Equus caballus CISD1, CDGSH iron sulfur domain 1

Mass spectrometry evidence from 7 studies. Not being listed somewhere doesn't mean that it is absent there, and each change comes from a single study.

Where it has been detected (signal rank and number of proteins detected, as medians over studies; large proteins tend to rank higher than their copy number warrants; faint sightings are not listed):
  right ventricle	no. 270 of 4600 (1 study)
  left atrium	no. 260 of 3100 (3 studies, 210 to 410)
  left ventricle	no. 320 of 3600 (2 studies, 240 to 390)
  right atrium	no. 390 of 3900 (2 studies, 360 to 430)
  yolk sac fluid	no. 330 of 660 (1 study)
  deep digital flexor tendon	no. 1500 of 3900 (1 study)
  superficial digital flexor tendon	no. 1800 of 4600 (1 study)
  common digital extensor tendon	no. 1800 of 3800 (1 study)
  endometrium	no. 1300 of 2000 (1 study)
  myofibroblasts	no. 1700 of 3200 (1 study)